== tal (Transaldolase) in Pseudomonas putida ==

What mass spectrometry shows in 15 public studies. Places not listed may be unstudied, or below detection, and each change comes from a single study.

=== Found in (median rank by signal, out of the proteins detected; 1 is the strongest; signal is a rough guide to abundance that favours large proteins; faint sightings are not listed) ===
cultured cells; no. 440 of 2000 (15 studies, middle half 390 to 600)

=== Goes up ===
Pseudomonas putida KT2440 cells in early exponential growth; 30 mM NaF vs no NaF in PP_3125 deletion: 1.6× (n=3)
Pseudomonas putida KT2440 cells in early exponential growth; 0.2 mM NaF vs no NaF in crcB deletion: 2.1× (n=3)

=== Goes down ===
Pseudomonas putida KT2440 strain HGL0638 cultured in M9 glucose medium; isoprenol vs no isoprenol: 1.7× (n=3)
genome-reduced Pseudomonas putida KT2440 SEM1.4 cells grown on acetate minimal medium; acetate-evolved clone vs parental strain, both grown in 100 mM acetate: 3.8× (n=4)
genome-reduced Pseudomonas putida KT2440 SEM1.4 cells grown on acetate minimal medium; gacA E197K and fabB L77P double mutant vs parental strain, both grown in 100 mM acetate: 2.4× (n=4)